A0A0D9SCC3 (AAA domain-containing protein), Chlorocebus sabaeus

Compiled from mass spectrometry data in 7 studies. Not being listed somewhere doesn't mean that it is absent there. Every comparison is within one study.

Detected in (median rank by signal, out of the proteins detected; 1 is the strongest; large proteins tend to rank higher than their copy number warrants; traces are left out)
  Vero E6 cells [#400 of 5100 (2 studies, 110 to 700)]
  COS-7 cells [#660 of 7900 (1 study)]
  Vero E6 cells (Chlorocebus sabaeus with Severe acute respiratory syndrome coronavirus 2) [#440 of 2900 (6 studies, 120 to 620)]